== PMR1 (Calcium-transporting ATPase) in Candida albicans ==

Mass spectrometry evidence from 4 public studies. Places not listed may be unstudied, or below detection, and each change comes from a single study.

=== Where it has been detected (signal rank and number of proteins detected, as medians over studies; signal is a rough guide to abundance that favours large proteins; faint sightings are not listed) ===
  cultured cells	rank 870 of 3800 (2 studies, 600 to 1100)
  bone marrow-derived macrophages (Mus musculus with Candida albicans)	rank 4200 of 9300 (1 study)

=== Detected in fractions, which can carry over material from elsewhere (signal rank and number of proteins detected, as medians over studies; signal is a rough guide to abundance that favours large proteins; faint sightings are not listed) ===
  cultured cells, mitochondria	rank 590 of 2000 (1 study)